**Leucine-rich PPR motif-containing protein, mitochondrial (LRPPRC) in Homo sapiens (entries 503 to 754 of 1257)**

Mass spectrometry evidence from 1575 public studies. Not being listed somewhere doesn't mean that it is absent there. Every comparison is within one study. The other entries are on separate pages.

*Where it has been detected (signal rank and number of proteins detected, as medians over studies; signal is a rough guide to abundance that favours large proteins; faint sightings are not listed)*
- prefrontal cortex | #370 of 5000 (2 studies, 210 to 530)
- liver microtissues | #190 of 1300 (1 study)
- cultured breast cell line | #440 of 6900 (1 study)
- H1688 cells | #250 of 2200 (1 study)
- induced neurons | #410 of 5900 (5 studies, 140 to 830)
- BLM cells | #470 of 7700 (1 study)
- EGI-1 cells | #410 of 5800 (1 study)
- NBL-S cells | #330 of 3900 (1 study)
- ARPE-19 cells | #440 of 6600 (2 studies, 120 to 750)
- NT2 cells | #420 of 6100 (2 studies, 410 to 430)
- MD55A3 cells | #470 of 7700 (1 study)
- prostate | #370 of 4700 (2 studies, 280 to 460)
- SK-N-BE(2)-C cells | #370 of 4700 (1 study)
- lung tumor | #370 of 4700 (5 studies, 94 to 1100)
- MO3.13 cells | #240 of 1800 (4 studies, 130 to 460)
- HMy2.C1R cells | #480 of 7700 (1 study)
- aortic endothelial cells | #430 of 6100 (2 studies, 220 to 640)
- skin tumor | #440 of 6500 (1 study)
- prostate cancer organoids | #460 of 7100 (1 study)
- induced regulatory T cells | #320 of 3500 (1 study)
- CFPAC-1 cells | #260 of 2200 (2 studies, 240 to 280)
- NCI-H1650 cells | #320 of 3300 (1 study)
- kidney | #290 of 2700 (10 studies, middle half 140 to 400)
- bone marrow leukemic blasts | #260 of 2200 (1 study)
- trophectoderm-like cells | #510 of 8600 (1 study)
- SK-BR-3 cells | #410 of 5600 (3 studies, 47 to 1200)
- iPSC-derived cortical neurons | #410 of 5500 (2 studies, 74 to 750)
- CD8+ CAR-T cells | #440 of 6400 (1 study)
- HPB-ALL cells | #320 of 3200 (1 study)
- H226 cells | #320 of 3100 (1 study)
- C3A cells | #330 of 3400 (1 study)
- cerebral organoids | #410 of 5400 (9 studies, middle half 310 to 500)
- monocyte-derived macrophages | #350 of 3900 (10 studies, middle half 320 to 370)
- A549-ACE2 cells (Homo sapiens with Severe acute respiratory syndrome-related coronavirus) | #430 of 5700 (1 study)
- AML cells | #440 of 5800 (4 studies, 13 to 550)
- bronchial epithelial cells (Homo sapiens with Severe acute respiratory syndrome-related coronavirus) | #420 of 5400 (1 study)
- proximal colon | #230 of 1600 (1 study)
- HFE145 cells | #280 of 2400 (1 study)
- vertebra bone marrow | #430 of 5400 (1 study)
- AC16 cells (Homo sapiens with Severe acute respiratory syndrome coronavirus 2) | #390 of 4400 (1 study)
- neural stem cell spheroids | #300 of 2600 (1 study)
- HEK293 Flp-In cells | #540 of 8400 (1 study)
- CD4+ CAR-T cells | #420 of 5100 (1 study)
- cortical neurons | #280 of 2200 (1 study)
- metastatic pancreatic ductal adenocarcinoma tumor | #500 of 7000 (1 study)
- temporal artery | #380 of 4200 (1 study)
- THP-1 cells (Homo sapiens with Mycobacterium marinum) | #330 of 3100 (1 study)
- SiHa cells | #220 of 1400 (1 study)
- HaCaT cells | #300 of 2500 (9 studies, middle half 210 to 470)
- A375R cells | #460 of 5600 (1 study)
- bronchial epithelial cells (Homo sapiens with Severe acute respiratory syndrome coronavirus 2) | #450 of 5400 (1 study)
- bronchial epithelial cells | #380 of 3700 (3 studies, 180 to 440)
- bone marrow plasma cells | #430 of 4900 (2 studies, 93 to 780)
- Ramos cells | #420 of 4500 (5 studies, 79 to 480)
- tubulointerstitium | #220 of 1300 (1 study)
- SK-HEP-1 cells | #380 of 3600 (1 study)
- HUVEC | #490 of 6000 (7 studies, 86 to 820)
- dental pulp stem cells | #420 of 4400 (1 study)
- distal colon | #250 of 1600 (1 study)
- mesenchymal stem cells | #440 of 4800 (4 studies, 81 to 570)
- blastocyst | #490 of 5800 (1 study)
- alveolar type 2 epithelial cells | #330 of 2600 (1 study)
- tumor-associated macrophages | #440 of 4700 (2 studies, 340 to 540)
- mobilized peripheral blood CD34+ cells | #590 of 8300 (1 study)
- hepatocyte-like cells | #370 of 3300 (1 study)
- SEM cells | #590 of 8100 (1 study)
- induced hepatocytes | #500 of 5900 (1 study)
- muscle-tendon tissue | #360 of 3000 (1 study)
- endometrium | #420 of 4000 (1 study)
- brainstem organoids | #370 of 3000 (1 study)
- patient-derived glioblastoma cells | #430 of 4100 (1 study)
- amniotic fluid cells | #350 of 2700 (1 study)
- substantia nigra | #470 of 4800 (3 studies, 280 to 920)
- LX-2 cells | #580 of 7300 (2 studies, 390 to 760)
- leukemic stem/progenitor cells | #600 of 7800 (1 study)
- CuFi-5 cells | #410 of 3700 (1 study)
- 786-O cells | #270 of 1600 (3 studies, 120 to 280)
- MDA-MB-415 cells | #430 of 4000 (1 study)
- retina | #440 of 4100 (2 studies, 110 to 770)
- pancreatic ductal adenocarcinoma xenograft (Homo sapiens with Mus musculus) | #360 of 2800 (1 study)
- SK-MEL-147 cells | #620 of 8000 (1 study)
- iPSC-derived endothelial cells | #570 of 6700 (1 study)
- adrenal gland | #550 of 6300 (3 studies, 390 to 730)
- esophagus | #370 of 2800 (6 studies, 89 to 1200)
- memory T cells | #520 of 5500 (1 study)
- BJ fibroblasts | #350 of 2500 (1 study)
- SaOS-2 cells | #580 of 7000 (1 study)
- brain endothelial cells | #650 of 8500 (1 study)
- VL-17A cells | #550 of 6100 (1 study)
- iPSC-derived macrophages | #480 of 4500 (4 studies, 340 to 640)
- exocrine pancreas parenchyma | #350 of 2500 (1 study)
- OMM2.5 cells | #410 of 3400 (1 study)
- astrocytes | #450 of 4000 (3 studies, 100 to 460)
- exocrine pancreas | #550 of 5800 (2 studies, 330 to 760)
- small airway | #370 of 2600 (1 study)
- bone marrow stromal cells | #380 of 2800 (2 studies, 330 to 430)
- stem cell-derived islets | #500 of 4700 (1 study)
- coronary artery smooth muscle cells | #440 of 3600 (2 studies, 430 to 450)
- bone marrow mesenchymal stromal cells | #510 of 4800 (2 studies, 290 to 730)
- HEL cells | #550 of 5500 (1 study)
- QBI-293 cells | #620 of 7000 (1 study)
- hippocampus | #480 of 4100 (4 studies, 160 to 1100)
- AC16 cells | #600 of 6500 (2 studies, 550 to 650)
- monocytes (Homo sapiens with Zika virus) | #400 of 2800 (1 study)
- Flp-In 293 cells | #660 of 7700 (1 study)
- H1975 cells | #410 of 3000 (1 study)
- liver | #520 of 4700 (20 studies, middle half 330 to 640)
- Jurkat cells | #570 of 5600 (19 studies, middle half 280 to 720)
- jejunal mucosa | #610 of 6400 (1 study)
- lung endothelial cells | #700 of 8500 (1 study)
- naive B cells | #440 of 3300 (2 studies, 290 to 580)
- hTERT-BJ-5ta fibroblasts | #370 of 2300 (1 study)
- KGN cells | #490 of 4100 (3 studies, 180 to 1000)
- hematopoietic stem cells | #450 of 3500 (1 study)
- HMEC-1 cells | #450 of 3300 (1 study)
- pelvis bone marrow | #570 of 5500 (1 study)
- MDA-MB-436 cells | #310 of 1600 (1 study)
- kidney endothelial cells | #720 of 8500 (1 study)
- lymph node | #350 of 2000 (1 study)
- MUTZ-3 cells | #500 of 4200 (1 study)
- LN-18 cells | #370 of 2300 (1 study)
- terminal ileum | #300 of 1500 (1 study)
- prostate tumor xenograft | #300 of 1500 (1 study)
- oral squamous cell carcinoma | #530 of 4600 (1 study)
- thymus | #430 of 3100 (1 study)
- IMR-90 cells | #680 of 7500 (1 study)
- LP-1 cells | #710 of 8100 (1 study)
- naive T cells | #580 of 5400 (1 study)
- umbilical vein endothelial cells | #510 of 4100 (6 studies, 70 to 980)
- SCC-25 cells | #450 of 3300 (1 study)
- colon cancer cells | #620 of 6100 (1 study)
- hCMEC/D3 cells | #600 of 5500 (2 studies, 460 to 730)
- interventricular septum | #600 of 5400 (1 study)
- coronary artery endothelial cells | #510 of 3900 (4 studies, 42 to 1800)
- placental villi (Homo sapiens with Zika virus) | #460 of 3200 (1 study)
- perirhinal cortex | #570 of 4900 (1 study)
- pelvis | #600 of 5400 (1 study)
- MSTO-211H spheroids | #160 of 360 (1 study)
- HEK293A cells | #540 of 4400 (1 study)
- pancreatic islets | #560 of 4700 (3 studies, 94 to 820)
- NLF cells | #490 of 3600 (1 study)
- glioblastoma | #500 of 3600 (7 studies, 47 to 910)
- skeletal muscle fibers | #380 of 2200 (7 studies, 100 to 590)
- OPM-2 cells | #740 of 8100 (1 study)
- jejunal enterocytes | #650 of 6200 (1 study)
- H1792 cells | #450 of 2900 (1 study)
- SUP-T1 cells | #430 of 2700 (2 studies, 140 to 720)
- endothelial colony forming cells | #770 of 8300 (1 study)
- colon | #550 of 4300 (9 studies, middle half 210 to 680)
- placental villi | #480 of 3200 (1 study)
- iPSC-derived midbrain progenitor cells | #690 of 6700 (1 study)
- HEK293T cells (Homo sapiens with Human immunodeficiency virus 2) | #240 of 810 (1 study)
- kidney tubules | #600 of 5000 (1 study)
- diffuse intrinsic pontine glioma cells | #440 of 2600 (1 study)
- Purkinje cells | #500 of 3400 (1 study)
- soleus muscle | #590 of 4700 (2 studies, 420 to 750)
- blood outgrowth endothelial cells | #780 of 8300 (1 study)
- gastric tumor tissue immune cells | #350 of 1600 (1 study)
- CD3+ T cells | #480 of 3100 (1 study)
- skeletal muscle | #400 of 2100 (17 studies, middle half 260 to 610)
- LPS141 cells | #710 of 6600 (1 study)
- cardiac organoids | #630 of 5200 (2 studies, 420 to 830)
- adipocytes | #530 of 3700 (2 studies, 24 to 1000)
- macrophages | #520 of 3600 (2 studies, 470 to 570)
- Caki-2 cells | #400 of 2100 (2 studies, 190 to 620)
- pancreatic tumor | #630 of 5100 (4 studies, 340 to 1200)
- hepatocyte spheroids | #500 of 3200 (3 studies, 310 to 550)
- BT40 cells | #600 of 4600 (1 study)
- cardiac endothelial cells | #820 of 8400 (1 study)
- HCC1937 cells | #570 of 4100 (1 study)
- B cells | #490 of 2900 (3 studies, 260 to 1500)
- gingival fibroblasts (Homo sapiens with Human alphaherpesvirus 1) | #650 of 5200 (1 study)
- vertebra | #690 of 5700 (1 study)
- RCC4 cells | #730 of 6300 (1 study)
- temporal cortex | #640 of 4800 (2 studies, 520 to 760)
- 3D bone model | #540 of 3300 (1 study)
- right ventricle myocardium | #480 of 2600 (1 study)
- HCA2 fibroblasts | #420 of 2000 (1 study)
- germinal vesicle oocytes | #730 of 6000 (1 study)
- dermal fibroblasts | #690 of 5300 (10 studies, middle half 590 to 850)
- skull bone marrow | #620 of 4300 (1 study)
- HepaRG cells | #450 of 2200 (3 studies, 200 to 550)
- melanoma | #810 of 7300 (3 studies, 66 to 1500)
- cerebral cortex | #700 of 5500 (5 studies, 280 to 1500)
- dentate gyrus | #670 of 4900 (1 study)
- liver endothelial cells | #880 of 8400 (1 study)
- epithelium overlying fibroblastic foci | #480 of 2500 (1 study)
- HFF-1 cells | #660 of 4700 (4 studies, 170 to 890)
- differentiated neurons | #550 of 3200 (1 study)
- chorionic villi | #270 of 770 (1 study)
- entorhinal cortex | #670 of 4800 (1 study)
- thyroid gland | #620 of 4000 (3 studies, 430 to 830)
- BEAS-2B cells | #490 of 2500 (3 studies, 340 to 880)
- left ventricle myocardium | #520 of 2700 (2 studies, 500 to 530)
- SNU-387 cells | #790 of 6300 (2 studies, 770 to 800)
- keratinocytes | #630 of 4000 (5 studies, 170 to 650)
- air-liquid interface bronchial epithelial cultures (Homo sapiens with Rhinovirus C) | #440 of 1900 (1 study)
- ileal surface epithelium | #320 of 1100 (1 study)
- Huh-7 Lunet cells | #520 of 2700 (1 study)
- thyroid | #440 of 1900 (3 studies, 400 to 730)
- skin fibroblasts | #640 of 4100 (9 studies, middle half 340 to 710)
- myocardium | #530 of 2800 (1 study)
- breast | #650 of 4200 (4 studies, 260 to 1300)
- CD8+ T cells | #490 of 2400 (4 studies, 340 to 570)
- primary hepatocytes | #720 of 4900 (3 studies, 680 to 1000)
- meibomian gland carcinoma cells | #630 of 3800 (1 study)
- HK-2 cells | #700 of 4600 (2 studies, 480 to 920)
- H1944 cells | #530 of 2700 (1 study)
- neuroepithelial stem cells | #590 of 3200 (1 study)
- HT-1080 cells | #710 of 4600 (4 studies, 84 to 820)
- Huh7 xenograft tumor (Homo sapiens with Mus musculus) | #700 of 4400 (1 study)
- bile duct | #730 of 4600 (1 study)
- myotubes | #540 of 2500 (3 studies, 190 to 980)
- bronchoalveolar lavage fluid | #730 of 4600 (1 study)
- sonicate fluid | #570 of 2700 (1 study)
- myoblasts | #570 of 2700 (2 studies, 220 to 910)
- T cells | #670 of 3700 (7 studies, 65 to 1200)
- epidermal keratinocytes | #600 of 2900 (3 studies, 160 to 890)
- skin | #650 of 3400 (11 studies, middle half 520 to 910)
- conventional CD4+ T cells | #610 of 3000 (1 study)
- WI-38 cells | #560 of 2500 (1 study)
- 2-cell embryo | #870 of 6100 (1 study)
- monocytes | #600 of 2900 (4 studies, 580 to 700)
- skull | #730 of 4200 (2 studies, 570 to 890)
- colon submucosa/wall | #620 of 3000 (1 study)
- IMR-32 cells | #640 of 3200 (1 study)
- NCH82 cells | #580 of 2600 (1 study)
- frontal lobe | #620 of 3000 (1 study)
- pancreatic stroma | #510 of 2000 (1 study)
- right atrial appendage | #720 of 3900 (1 study)
- HFF-1 cells (Homo sapiens with Monkeypox virus) | #640 of 3000 (1 study)
- SU-DIPGXIII cells | #600 of 2600 (1 study)
- monocyte-derived dendritic cells | #540 of 2100 (1 study)
- esophageal epithelium | #590 of 2500 (1 study)
- chronic lymphocytic leukemia cells | #730 of 3800 (3 studies, 220 to 740)
- bone marrow | #730 of 3800 (2 studies, 510 to 960)
- blood platelets | #720 of 3700 (2 studies, 420 to 1000)
- brain organoids (Homo sapiens with Oropouche virus) | #860 of 5200 (1 study)
- regulatory T cells | #660 of 3100 (1 study)
- umbilical cord blood | #560 of 2200 (1 study)
- iPSC-derived dopaminergic neurons | #1100 of 8800 (1 study)
- thoracic aorta | #990 of 6800 (1 study)
- gastric tumor stroma | #470 of 1500 (1 study)
- PANC-1 and stellate cell co-culture | #570 of 2200 (1 study)
- cultured adipocytes | #940 of 6000 (1 study)
- C-33 A cells | #450 of 1400 (1 study)
- skin organoid epidermis | #1000 of 7100 (1 study)
- choroid plexus organoids | #990 of 6300 (1 study)
- anterior lens capsule | #930 of 5500 (1 study)
- intracellular in epithelial cells (Pseudomonas aeruginosa with Homo sapiens) | #830 of 4200 (1 study)
- heart | #680 of 2800 (5 studies, 240 to 1000)
- intestine | #630 of 2400 (2 studies, 430 to 820)